Patronin (Patronin), Drosophila melanogaster

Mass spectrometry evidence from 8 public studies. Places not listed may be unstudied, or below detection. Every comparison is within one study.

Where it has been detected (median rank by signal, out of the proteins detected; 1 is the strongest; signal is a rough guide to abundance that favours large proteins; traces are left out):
- S2R+ cells; no. 1700 of 4200 (1 study)
- head; no. 2700 of 5800 (2 studies, 2400 to 3000)
- testis; no. 2800 of 5700 (1 study)

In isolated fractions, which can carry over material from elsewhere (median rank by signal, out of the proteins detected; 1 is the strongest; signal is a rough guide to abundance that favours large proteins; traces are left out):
- S2 cells, lipid droplets; no. 800 of 4100 (1 study)

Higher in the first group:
- salm knockdown vs wild type — indirect flight muscles of adult Drosophila melanogaster — 4.1× (n=2)

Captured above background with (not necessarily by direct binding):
- UV crosslinked vs non-crosslinked — oligo-dT polyA+ RNA pull-downs from Drosophila S2 cells — 4.5× (n=3)
- MIM-Emerald pull-down vs yw control pull-down — anti-GFP pull-downs from salivary glands of third instar Drosophila melanogaster larvae — 5.2× (n=4)